Ile-Pro-Arg

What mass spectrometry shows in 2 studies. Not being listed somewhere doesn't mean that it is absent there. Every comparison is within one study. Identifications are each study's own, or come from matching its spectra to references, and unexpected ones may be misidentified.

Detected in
* jejunum lumen (Homo sapiens) | 1 study

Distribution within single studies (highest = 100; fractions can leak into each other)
* Mus musculus: pons 100, thalamus 71, midbrain 71, medulla 52, down to olfactory bulb 6

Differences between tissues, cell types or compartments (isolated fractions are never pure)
* brain regions of 92-week-old wild-type C57BL/6N mice; olfactory bulb vs cerebral cortex: 3.6-fold lower (n=15)